## WHY1 (Single-stranded DNA-binding protein WHY1, chloroplastic), Arabidopsis thaliana

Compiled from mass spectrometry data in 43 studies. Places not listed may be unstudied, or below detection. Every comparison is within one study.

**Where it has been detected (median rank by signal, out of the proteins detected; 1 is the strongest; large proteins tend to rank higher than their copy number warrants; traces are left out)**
  shoot [no. 1300 of 4400 (5 studies, 780 to 2400)]
  seedling [no. 1500 of 3800 (15 studies, middle half 1300 to 1900)]
  whole plant [no. 1700 of 4600 (5 studies, 1500 to 2500)]
  leaf [no. 1400 of 2600 (7 studies, 610 to 1900)]
  seedling (Arabidopsis thaliana with Actinacidiphila bryophytorum) [no. 1400 of 2400 (1 study)]
  cultured cells [no. 2100 of 5100 (2 studies, 2000 to 2200)]
  seedling (Arabidopsis thaliana with Actinacidiphila cocklensis) [no. 1500 of 2400 (1 study)]
  rosette [no. 1900 of 3800 (3 studies, 1600 to 2300)]
  root [no. 2500 of 6600 (3 studies, 2400 to 4100)]
  seed [no. 2900 of 7800 (1 study)]

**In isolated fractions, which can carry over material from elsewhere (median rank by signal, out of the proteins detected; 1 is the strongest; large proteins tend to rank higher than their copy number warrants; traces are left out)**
  shoot, thylakoids [no. 670 of 2600 (1 study)]
  inflorescence, nuclei-enriched extract [no. 760 of 3200 (1 study)]

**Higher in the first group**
  seeds of Arabidopsis thaliana accession Col-0; imbibed (48 h) vs after-ripened seeds, monosomal fraction: 2.8x (n=3)
  seeds of Arabidopsis thaliana accession Col-0; imbibed (48 h) vs freshly harvested seeds, polysomal fraction: 2.8x (n=3)
  seedlings of Arabidopsis thaliana Col-0; clpc1 mutant vs wild type: 1.8x (n=3)
  seedlings of Arabidopsis thaliana Col-0; gun1-101 clpc1 double mutant (20 days) vs wild type (11 days): 1.6x (n=3)
  whole seedlings of Arabidopsis thaliana Col-0 grown 3 days in the dark; 48 h white light vs 0 h (etiolated): 3.7x (n=3)
  whole seedlings of Arabidopsis thaliana Col-0 grown 3 days in the dark; 72 h white light vs 0 h (etiolated): 3.7x (n=3)
  whole seedlings of Arabidopsis thaliana Col-0 grown 3 days in the dark; 96 h white light vs 0 h (etiolated): 3.4x (n=3)
  Arabidopsis thaliana cell suspension cultures; light-grown vs dark-grown: 1.6x (n=4)

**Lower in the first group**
  seedlings of Arabidopsis thaliana Col-0; 150 mM NaCl for 2 days vs untreated, in Col-0: 2x (n=3)
  6-day-old Arabidopsis thaliana Col-0 seedlings; lincomycin vs untreated, in Col-0: 2x (n=3)
  Arabidopsis thaliana Col-0 plants; nitrogen starvation vs control with nitrogen: 3.1x (n=4)
  Arabidopsis thaliana plants; nitrogen starvation vs control with nitrogen, in atg5 knockout: 3.8x (n=4)
  Arabidopsis thaliana plants; nitrogen starvation vs control with nitrogen, in atg7 knockout: 3x (n=4)
  Arabidopsis thaliana plants; nitrogen starvation vs control with nitrogen, in atg8 nine-gene mutant: 2.7x (n=4)

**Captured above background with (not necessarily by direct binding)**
  oligo(dT) RNA interactome capture pull-downs from leaves of mature Arabidopsis thaliana Col-0 plants; UV crosslinked vs non-crosslinked oligo(dT) capture: 4.7x (n=4)
  pull-downs from leaves of four-week-old Arabidopsis thaliana plants 24 h after inoculation with Pseudomonas syringae pv. maculicola ES4326; M1-linked tetraubiquitin pull-down vs monoubiquitin: quantified only in M1 chains (n=3)
  pull-downs with beads from nucleoplasmic protein extract of Arabidopsis thaliana; AtGRP7 RNA-bait pull-down vs empty beads: 4.5x (n=4)
  AtGRP7 RNA-bait pull-downs from nuclear protein extract of Arabidopsis thaliana seedlings vs empty-bead pull-downs from nuclear protein extract of Arabidopsis thaliana seedlings; AtGRP7 RNA bait pull-down vs empty beads: quantified only in AtGRP7 RNA bait (n=4)